## Protein abundance in cultured mouse EO771.ML1 triple-negative breast cancer cells [1-273 of 7121]

EO771.ML1 is a lung-metastatic derivative of the EO771 mammary carcinoma line from C57BL/6 mice, obtained by recovering mCherry- and luciferase-labelled tumour cells from lung metastases after injection into the mammary gland. It serves as a syngeneic, immunocompetent model of triple-negative breast cancer. These are the untreated control cells of a copper-chelation experiment.

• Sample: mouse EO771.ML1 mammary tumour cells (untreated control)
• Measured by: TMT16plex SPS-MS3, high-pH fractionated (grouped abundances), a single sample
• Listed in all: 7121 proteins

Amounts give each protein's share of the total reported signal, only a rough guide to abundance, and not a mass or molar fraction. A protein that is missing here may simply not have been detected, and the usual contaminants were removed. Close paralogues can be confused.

| gene name | protein id | name | amount (%) |
| --- | --- | --- | --- |
| Ahnak | E9Q616 | AHNAK nucleoprotein (desmoyokin) | 0.66 |
| Hspa8 | Q3TH56 | Uncharacterized protein | 0.6 |
| Actb | Q3UGS0 | Uncharacterized protein | 0.43 |
| Hsp90ab1 | Q71LX8 | Heat shock protein 84b | 0.39 |
| Vim | Q3TFD9 | IF rod domain-containing protein | 0.36 |
| Eef2 | P58252 | Elongation factor 2 | 0.33 |
| Gm3839 | S4R1W1 | Glyceraldehyde-3-phosphate dehydrogenase | 0.32 |
| Eef1a1 | P10126 | Elongation factor 1-alpha 1 | 0.31 |
| Eno1 | Q5FW97 | Enolase 1, alpha non-neuron | 0.31 |
| Plec | Q9QXS1 | Plectin | 0.3 |
| Hspd1 | P63038 | 60 kDa heat shock protein, mitochondrial | 0.29 |
| Pkm | P52480 | Pyruvate kinase PKM | 0.24 |
| Myh9 | Q8VDD5 | Myosin-9 | 0.24 |
| Pgk1 | P09411 | Phosphoglycerate kinase 1 | 0.23 |
| Dync1h1 | Q9JHU4 | Cytoplasmic dynein 1 heavy chain 1 | 0.23 |
| Tuba1c | Q52L87 | Tubulin alpha chain | 0.22 |
| Ncl | Q8CE30 | Uncharacterized protein | 0.21 |
| Tubb4b | P68372 | Tubulin beta-4B chain | 0.21 |
| Flna | Q8BTM8 | Filamin-A | 0.2 |
| Fasn | P19096 | Fatty acid synthase | 0.2 |
| H2bc18 | Q64525 | Histone H2B type 2-B | 0.19 |
| Hspa9 | P38647 | Stress-70 protein, mitochondrial | 0.19 |
| Flnb | Q80X90 | Filamin-B | 0.18 |
| Tln1 | P26039 | Talin-1 | 0.18 |
| Ppia | Q3UAJ1 | Peptidyl-prolyl cis-trans isomerase | 0.18 |
| Hnrnpu | Q8VEK3 | Heterogeneous nuclear ribonucleoprotein U | 0.17 |
| Cltc | Q68FD5 | Clathrin heavy chain 1 | 0.17 |
| Pfn1 | Q5SX50 | Profilin | 0.16 |
| Mybbp1a | Q7TPV4 | Myb-binding protein 1A | 0.15 |
| Tpi1 | P17751 | Triosephosphate isomerase | 0.15 |
| Hspa5 | P20029 | Endoplasmic reticulum chaperone BiP | 0.15 |
| Rnf213 | E9Q555 | E3 ubiquitin-protein ligase RNF213 | 0.15 |
| Ywhae | P62259 | 14-3-3 protein epsilon | 0.15 |
| Atp5f1b | P56480 | ATP synthase F(1) complex catalytic subunit beta, mitochondrial | 0.15 |
| Hspa4 | Q571M2 | MKIAA4025 protein | 0.14 |
| Cct8 | Q6A0F1 | MKIAA0002 protein | 0.14 |
| Npm1 | Q5SQB7 | Nucleophosmin | 0.14 |
| Spna2 | B9EKJ1 | Spna2 protein | 0.14 |
| Calr | B2MWM9 | Calreticulin | 0.14 |
| Ddx21 | Q9JIK5 | Nucleolar RNA helicase 2 | 0.14 |
| Ldha | Q3TCI7 | L-lactate dehydrogenase | 0.13 |
| Iqgap1 | Q9JKF1 | Ras GTPase-activating-like protein IQGAP1 | 0.13 |
| Atp5f1a | Q03265 | ATP synthase F(1) complex subunit alpha, mitochondrial | 0.13 |
| Ranbp2 | Q9ERU9 | E3 SUMO-protein ligase RanBP2 | 0.13 |
| Myof | A0A286YDF5 | Myoferlin | 0.13 |
| Top2a | Q01320 | DNA topoisomerase 2-alpha | 0.13 |
| Rps27a | P62983 | Ubiquitin-ribosomal protein eS31 fusion protein | 0.12 |
| P4hb | P09103 | Protein disulfide-isomerase | 0.12 |
| Tfrc | Q542D9 | Transferrin receptor, isoform CRA_a | 0.12 |
| Mdh2 | P08249 | Malate dehydrogenase, mitochondrial | 0.12 |
| Hsp90b1 | Q3UBU0 | HATPase_c domain-containing protein | 0.12 |
| Ckap5 | Z4YL78 | Cytoskeleton-associated protein 5 | 0.12 |
| Sptbn1 | Q62261 | Spectrin beta chain, non-erythrocytic 1 | 0.12 |
| Cct2 | Q542X7 | Chaperonin subunit 2 (Beta), isoform CRA_a | 0.12 |
| Rps3 | Q9CZP6 | KH type-2 domain-containing protein | 0.12 |
| Snrnp200 | Q6P4T2 | U5 small nuclear ribonucleoprotein 200 kDa helicase | 0.12 |
| Msn | P26041 | Moesin | 0.12 |
| Cct5 | P80316 | T-complex protein 1 subunit epsilon | 0.12 |
| Akr1b3 | Q3UDY1 | MCG6067, isoform CRA_b | 0.12 |
| Actn4 | Q3ULT2 | Actinin alpha 4 | 0.12 |
| Pcbp1 | P60335 | Poly(rC)-binding protein 1 | 0.12 |
| Lgals1 | P16045 | Galectin-1 | 0.12 |
| Hsph1 | Q61699 | Heat shock protein 105 kDa | 0.12 |
| Rpl3 | Q3UB67 | Uncharacterized protein | 0.11 |
| Lrpprc | Q6PB66 | Leucine-rich PPR motif-containing protein, mitochondrial | 0.11 |
| Fkbp4 | P30416 | Peptidyl-prolyl cis-trans isomerase FKBP4 | 0.11 |
| Gcn1 | E9PVA8 | Stalled ribosome sensor GCN1 | 0.11 |
| Eef1g | Q9D8N0 | Elongation factor 1-gamma | 0.11 |
| Rrbp1 | A2AVJ7 | Ribosome-binding protein 1 | 0.11 |
| Cfl1 | Q544Y7 | Cofilin 1, non-muscle | 0.11 |
| Eprs1 | Q8CGC7 | Bifunctional glutamate/proline--tRNA ligase | 0.11 |
| Prpf8 | Q99PV0 | Pre-mRNA-processing-splicing factor 8 | 0.11 |
| Stip1 | Q60864 | Stress-induced-phosphoprotein 1 | 0.11 |
| Tpr | F6ZDS4 | Nucleoprotein TPR | 0.11 |
| Ubr4 | A2AN08 | E3 ubiquitin-protein ligase UBR4 | 0.11 |
| Pdia4 | A0A0R4J0Z1 | Protein disulfide-isomerase A4 | 0.11 |
| Map1b | P14873 | Microtubule-associated protein 1B | 0.11 |
| Uba1 | A0A1S6GWH5 | UBA_e1_C domain-containing protein | 0.11 |
| Phgdh | Q61753 | D-3-phosphoglycerate dehydrogenase | 0.11 |
| Anxa2 | Q542G9 | Annexin | 0.1 |
| Hdlbp | Q8VDJ3 | Vigilin | 0.1 |
| Eif4a1 | Q5F2A7 | Uncharacterized protein | 0.1 |
| Vdac1 | Q60932 | Non-selective voltage-gated ion channel VDAC1 | 0.1 |
| Cct6a | Q52KG9 | Chaperonin containing Tcp1, subunit 6a (Zeta) | 0.1 |
| Numa1 | E9Q7G0 | Nuclear mitotic apparatus protein 1 | 0.1 |
| Hnrnpl | G5E924 | Heterogeneous nuclear ribonucleoprotein L | 0.1 |
| Pdcd11 | Q6NS46 | Protein RRP5 homolog | 0.098 |
| Aldoa | A6ZI44 | Fructose-bisphosphate aldolase | 0.098 |
| Cct4 | P80315 | T-complex protein 1 subunit delta | 0.098 |
| Hnrnpf | Q9Z2X1 | Heterogeneous nuclear ribonucleoprotein F | 0.098 |
| Abcf2 | Q99LE6 | ATP-binding cassette sub-family F member 2 | 0.097 |
| Cct7 | P80313 | T-complex protein 1 subunit eta | 0.097 |
| Pa2g4 | P50580 | Proliferation-associated protein 2G4 | 0.097 |
| Chd4 | E9QAS4 | Chromodomain-helicase-DNA-binding protein 4 | 0.096 |
| Dst | S4R1P5 | Dystonin | 0.096 |
| Tpp2 | Q3U4M7 | Uncharacterized protein | 0.094 |
| Heatr1 | G3X9B1 | HEAT repeat-containing 1 | 0.093 |
| H4c1 | P62806 | Histone H4 | 0.093 |
| Pabpc1 | P29341 | Polyadenylate-binding protein 1 | 0.091 |
| Canx | Q3TXE5 | Uncharacterized protein | 0.09 |
| Lmna | P48678 | Prelamin-A/C | 0.09 |
| Eif5a | P63242 | Eukaryotic translation initiation factor 5A-1 | 0.09 |
| Pdia3 | P27773 | Protein disulfide-isomerase A3 | 0.09 |
| Smc1a | Q9CU62 | Structural maintenance of chromosomes protein 1A | 0.089 |
| Tcp1 | P11983 | T-complex protein 1 subunit alpha | 0.088 |
| Vcp | Q01853 | Transitional endoplasmic reticulum ATPase | 0.088 |
| Hsp90aa1 | P07901 | Heat shock protein HSP 90-alpha | 0.087 |
| Arf5 | P84084 | ADP-ribosylation factor 5 | 0.087 |
| Ktn1 | F8VQC7 | Kinectin | 0.086 |
| Cct3 | Q3U4U6 | T-complex protein 1 subunit gamma | 0.086 |
| Huwe1 | A2AFQ0 | E3 ubiquitin-protein ligase HUWE1 | 0.086 |
| Syne2 | Q6ZWQ0 | Nesprin-2 | 0.086 |
| Utp20 | E9QK83 | Small subunit processome component 20 homolog | 0.086 |
| Birc6 | A0A1S6GWH6 | UBIQUITIN_CONJUGAT_2 domain-containing protein | 0.086 |
| Eif3a | P23116 | Eukaryotic translation initiation factor 3 subunit A | 0.086 |
| Lars1 | Q8BMJ2 | Leucine--tRNA ligase, cytoplasmic | 0.086 |
| Eif4g1 | E9PVC5 | Eukaryotic translation initiation factor 4 gamma 1 | 0.085 |
| Psat1 | Q3ULZ3 | Phosphoserine aminotransferase | 0.084 |
| BC094435 | Q1W5W7 | Putative gag-pol protein | 0.084 |
| Ipo5 | Q8BKC5 | Importin-5 | 0.083 |
| Serpinh1 | Q3TWG9 | SERPIN domain-containing protein | 0.083 |
| Mdn1 | A2ANY6 | Midasin | 0.082 |
| Vcl | Q64727 | Vinculin | 0.082 |
| Dnmt1 | Q3UHZ3 | DNA (cytosine-5)-methyltransferase | 0.082 |
| Map4 | P27546 | Microtubule-associated protein 4 | 0.081 |
| Atic | Q9CWJ9 | Bifunctional purine biosynthesis protein ATIC | 0.081 |
| Golgb1 | E9QAH1 | Golgi autoantigen, golgin subfamily b, macrogolgin 1 | 0.081 |
| Rps3a | P97351 | Small ribosomal subunit protein eS1 | 0.081 |
| Uggt1 | Q6P5E4 | UDP-glucose:glycoprotein glucosyltransferase 1 | 0.081 |
| Vars | Q7TPT7 | Valyl-tRNA synthetase | 0.081 |
| Prdx1 | P35700 | Peroxiredoxin-1 | 0.08 |
| Acaca | Q5SWU9 | Acetyl-CoA carboxylase 1 | 0.08 |
| Rpl4 | Q9D8E6 | Large ribosomal subunit protein uL4 | 0.079 |
| Kars | Q8CFK5 | Lysine--tRNA ligase | 0.078 |
| Ahcy | Q3TF14 | Adenosylhomocysteinase | 0.078 |
| Eea1 | Q8BL66 | Early endosome antigen 1 | 0.078 |
| Tkt | P40142 | Transketolase | 0.078 |
| Prrc2c | S4R2J9 | Protein PRRC2C | 0.078 |
| Actn1 | A1BN54 | Alpha actinin 1a | 0.078 |
| Cand1 | Q6ZQ38 | Cullin-associated NEDD8-dissociated protein 1 | 0.078 |
| Hnrnpm | Q9D0E1 | Heterogeneous nuclear ribonucleoprotein M | 0.077 |
| Aars | Q6XMP4 | Alanyl-tRNA synthase | 0.077 |
| Smc2 | Q8CG48 | Structural maintenance of chromosomes protein 2 | 0.077 |
| Smchd1 | Q6P5D8 | Structural maintenance of chromosomes flexible hinge domain-containing protein 1 | 0.077 |
| Usp9x | Q4FE56 | Probable ubiquitin carboxyl-terminal hydrolase FAF-X | 0.077 |
| Rpl23 | P62830 | Large ribosomal subunit protein uL14 | 0.077 |
| Rps6-ps4 | Q5BLK1 | 40S ribosomal protein S6 | 0.077 |
| Pgam1 | Q3U7Z6 | Phosphoglycerate mutase | 0.077 |
| Xpo1 | Q6P5F9 | Exportin-1 | 0.076 |
| Dpysl2 | O08553 | Dihydropyrimidinase-related protein 2 | 0.076 |
| Rpl17 | Q80V08 | Rpl17 protein | 0.075 |
| Cse1l | Q9ERK4 | Exportin-2 | 0.075 |
| Mthfd1 | Q922D8 | C-1-tetrahydrofolate synthase, cytoplasmic | 0.075 |
| Rpl10a | Q5XJF6 | Ribosomal protein | 0.074 |
| Ddx3x | B9EKE9 | Ddx3x protein | 0.074 |
| Serpinb6a | F8WIV2 | Serine (or cysteine) peptidase inhibitor, clade B, member 6a | 0.074 |
| Parp1 | Q3TX36 | Poly [ADP-ribose] polymerase | 0.074 |
| Rpsa | P14206 | Small ribosomal subunit protein uS2 | 0.073 |
| Immt | Q8CAQ8 | MICOS complex subunit Mic60 | 0.073 |
| Asns | Q61024 | Asparagine synthetase [glutamine-hydrolyzing] | 0.073 |
| Cad | B2RQC6 | Multifunctional protein CAD | 0.073 |
| Lmnb1 | P14733 | Lamin-B1 | 0.073 |
| Naa15 | G3X8Y3 | N-alpha-acetyltransferase 15, NatA auxiliary subunit | 0.072 |
| Atp1a1 | Q8VDN2 | Sodium/potassium-transporting ATPase subunit alpha-1 | 0.072 |
| Eftud2 | Q543F1 | Tr-type G domain-containing protein | 0.072 |
| Col6a3 | E9PWQ3 | Collagen, type VI, alpha 3 | 0.072 |
| Prep | Q9QUR6 | Prolyl endopeptidase | 0.071 |
| Mllt4 | E9Q9C3 | Afadin | 0.071 |
| Gdi2 | Q3UPA3 | Rab GDP dissociation inhibitor | 0.071 |
| Tln2 | E9PUM4 | Talin-2 | 0.07 |
| Snd1 | Q78PY7 | Staphylococcal nuclease domain-containing protein 1 | 0.07 |
| Pfkp | Q9WUA3 | ATP-dependent 6-phosphofructokinase, platelet type | 0.07 |
| Ptbp1 | P17225 | Polypyrimidine tract-binding protein 1 | 0.07 |
| Mela | Q1KYL9 | Gag-pro-pol polyprotein | 0.07 |
| Lrp1 | A0A0R4J0I9 | Low density lipoprotein receptor-related protein 1 | 0.069 |
| Nup205 | B9EJ54 | MCG21756, isoform CRA_b | 0.069 |
| Hspe1 | Q4KL76 | Heat shock protein 1 (Chaperonin 10) | 0.068 |
| Hnrnpa2b1 | O88569 | Heterogeneous nuclear ribonucleoproteins A2/B1 | 0.068 |
| Utrn | E9Q6R7 | Utrophin | 0.068 |
| Rps4x | P62702 | Small ribosomal subunit protein eS4 | 0.068 |
| Dhx9 | A0A087WPL5 | ATP-dependent RNA helicase A | 0.068 |
| Top1 | Q04750 | DNA topoisomerase 1 | 0.068 |
| Smc4 | Q8CG47 | Structural maintenance of chromosomes protein 4 | 0.068 |
| Khsrp | A0A3B2WCD8 | Far upstream element-binding protein 2 | 0.067 |
| Rps15a | P62245 | Small ribosomal subunit protein uS8 | 0.067 |
| Hnrnpk | B2M1R6 | Heterogeneous nuclear ribonucleoprotein K | 0.067 |
| Nasp | B1AU75 | Nuclear autoantigenic sperm protein | 0.067 |
| Ddx1 | Q91VR5 | ATP-dependent RNA helicase DDX1 | 0.067 |
| Smc3 | Q9CW03 | Structural maintenance of chromosomes protein 3 | 0.067 |
| Ecpas | Q6PDI5 | Proteasome adapter and scaffold protein ECM29 | 0.066 |
| Macf1 | B1ARU1 | Microtubule-actin cross-linking factor 1 | 0.065 |
| Rack1 | P68040 | Small ribosomal subunit protein RACK1 | 0.065 |
| Dhx15 | O35286 | ATP-dependent RNA helicase DHX15 | 0.065 |
| Eif2s2 | Q99L45 | Eukaryotic translation initiation factor 2 subunit 2 | 0.065 |
| Anxa5 | P48036 | Annexin A5 | 0.065 |
| Cars1 | Q9ER72 | Cysteine--tRNA ligase, cytoplasmic | 0.064 |
| Taldo1 | Q93092 | Transaldolase | 0.064 |
| Cnot1 | Q6ZQ08 | CCR4-NOT transcription complex subunit 1 | 0.064 |
| Pcna | P17918 | Proliferating cell nuclear antigen | 0.064 |
| Polr2a | A0A0R4J0V5 | DNA-directed RNA polymerase subunit | 0.064 |
| Rpl19 | Q5I0T8 | Ribosomal protein L19 | 0.063 |
| Hnrnpc | Q9Z204 | Heterogeneous nuclear ribonucleoproteins C1/C2 | 0.063 |
| Vdac2 | G3UX26 | Voltage-dependent anion-selective channel protein 2 | 0.062 |
| Pds5b | F8WHU5 | Sister chromatid cohesion protein PDS5 homolog B | 0.062 |
| Eif5b | Q05D44 | Eukaryotic translation initiation factor 5B | 0.062 |
| Psmd2 | Q3U9Y8 | 26S proteasome non-ATPase regulatory subunit 2 | 0.061 |
| Mthfd1l | Q3V3R1 | Monofunctional C1-tetrahydrofolate synthase, mitochondrial | 0.061 |
| Acly | Q3V117 | ATP-citrate synthase | 0.061 |
| Psmd1 | Q3TXS7 | 26S proteasome non-ATPase regulatory subunit 1 | 0.061 |
| Hspg2 | E9PZ16 | Basement membrane-specific heparan sulfate proteoglycan core protein | 0.061 |
| Rps2 | Q3TL20 | S5 DRBM domain-containing protein | 0.06 |
| Txn | P10639 | Thioredoxin | 0.06 |
| Sf3b1 | G5E866 | Splicing factor 3B subunit 1 | 0.06 |
| Serbp1 | Q9CY58 | SERPINE1 mRNA-binding protein 1 | 0.06 |
| Nes | Q6P5H2 | Nestin | 0.059 |
| Nars1 | Q8BP47 | Asparagine--tRNA ligase, cytoplasmic | 0.059 |
| Wdr1 | O88342 | WD repeat-containing protein 1 | 0.059 |
| Rpl24 | Q3UW40 | TRASH domain-containing protein | 0.059 |
| Ddb1 | Q3U1J4 | DNA damage-binding protein 1 | 0.059 |
| Mcm6 | Q3UC10 | DNA helicase | 0.059 |
| Hist2h2ac | Q149V4 | Histone H2A | 0.059 |
| Tcof1 | H3BL37 | Treacle protein | 0.058 |
| Usp7 | E9PXY8 | Ubiquitin carboxyl-terminal hydrolase 7 | 0.058 |
| Srrm2 | Q8BTI8 | Serine/arginine repetitive matrix protein 2 | 0.058 |
| Ddx18 | Q8K363 | ATP-dependent RNA helicase DDX18 | 0.058 |
| Rplp0 | Q5M8R8 | 60S acidic ribosomal protein P0 | 0.058 |
| 1300001I01Rik | A0A0R4J140 | Clustered mitochondria protein homolog | 0.058 |
| Clip1 | F8WIA1 | CAP-Gly domain-containing linker protein 1 | 0.058 |
| Rpl7a | Q58ET1 | 60S ribosomal protein L7a | 0.058 |
| Fh | P97807 | Fumarate hydratase, mitochondrial | 0.058 |
| Baz1b | Q9Z277 | Tyrosine-protein kinase BAZ1B | 0.057 |
| Copa | Q8CIE6 | Coatomer subunit alpha | 0.057 |
| Hnrnpa1 | Q5EBP8 | Heterogeneous nuclear ribonucleoprotein A1 | 0.057 |
| Atrx | Q61687 | Transcriptional regulator ATRX | 0.057 |
| Tjp1 | B9EHJ3 | Tight junction protein ZO-1 | 0.057 |
| Myo5a | Q99104 | Unconventional myosin-Va | 0.057 |
| Rps10 | P63325 | Small ribosomal subunit protein eS10 | 0.057 |
| Rpl23a | Q4V9X9 | Rpl23a protein | 0.057 |
| Sf3b2 | Q3UJB0 | Splicing factor 3B subunit 2 | 0.057 |
| Pgd | Q9DCD0 | 6-phosphogluconate dehydrogenase, decarboxylating | 0.057 |
| Nup93 | Q8BJ71 | Nuclear pore complex protein Nup93 | 0.056 |
| Sqstm1 | Q64337 | Sequestosome-1 | 0.056 |
| Dnajc13 | D4AFX7 | DnaJ heat shock protein family (Hsp40) member C13 | 0.056 |
| Kif5b | Q61768 | Kinesin-1 heavy chain | 0.056 |
| Npepps | Q11011 | Puromycin-sensitive aminopeptidase | 0.056 |
| Rpl5 | Q3TKR5 | Ribosomal protein L5 | 0.056 |
| Gspt1 | Q8R050 | Eukaryotic peptide chain release factor GTP-binding subunit ERF3A | 0.056 |
| Rpl7 | P14148 | Large ribosomal subunit protein uL30 | 0.056 |
| Itpr3 | P70227 | Inositol 1,4,5-trisphosphate-gated calcium channel ITPR3 | 0.056 |
| Ahctf1 | Q8CJF7 | Protein ELYS | 0.056 |
| Cyfip1 | Q7TMB8 | Cytoplasmic FMR1-interacting protein 1 | 0.056 |
| Eif3b | Q8JZQ9 | Eukaryotic translation initiation factor 3 subunit B | 0.056 |
| Dis3 | Q9CSH3 | Exosome complex exonuclease RRP44 | 0.056 |
| Yars | A2A7S7 | Tyrosine--tRNA ligase | 0.056 |
| Hmgn5 | Q9JL35 | High mobility group nucleosome-binding domain-containing protein 5 | 0.056 |
| Aplp2 | Q61482 | CDE1-binding protein CDEBP | 0.056 |
| Polr1a | O35134 | DNA-directed RNA polymerase I subunit RPA1 | 0.056 |
| Gm20390 | E9PZF0 | Nucleoside diphosphate kinase | 0.056 |
| Tpm1 | Q8BP43 | Tropomyosin 1, alpha, isoform CRA_c | 0.056 |
| Nono | Q3UM20 | Uncharacterized protein | 0.055 |
| Larp1 | Z4YJT3 | La-related protein 1 | 0.055 |
| Shmt2 | Q9CZN7 | Serine hydroxymethyltransferase, mitochondrial | 0.055 |
| Ppp2r1a | Q76MZ3 | Serine/threonine-protein phosphatase 2A 65 kDa regulatory subunit A alpha isoform | 0.055 |
| Nsun2 | A0A1S6GWH4 | SAM_MT_RSMB_NOP domain-containing protein | 0.055 |
| Trip12 | G5E870 | E3 ubiquitin-protein ligase TRIP12 | 0.055 |
| Phb2 | O35129 | Prohibitin-2 | 0.055 |
| Anln | Q8K298 | Anillin | 0.055 |
| Mcm3 | Q3UI57 | DNA helicase | 0.055 |
| Ddx5 | A1L333 | DEAD (Asp-Glu-Ala-Asp) box polypeptide 5 | 0.055 |
| Mia3 | Q8BI84 | Transport and Golgi organization protein 1 homolog | 0.055 |
| Gnl3 | Q8CI11 | Guanine nucleotide-binding protein-like 3 | 0.055 |
| Mki67 | E9PVX6 | Proliferation marker protein Ki-67 | 0.055 |
| Epb41l2 | O70318 | Band 4.1-like protein 2 | 0.055 |

The most abundant proteins are cytoskeletal and chaperone proteins (AHNAK, HSC70, actin, HSP90, vimentin), together with translation factors and glycolytic enzymes such as enolase, pyruvate kinase, phosphoglycerate kinase, triosephosphate isomerase and lactate dehydrogenase. High vimentin fits the mesenchymal-like character typical of triple-negative breast cancer models.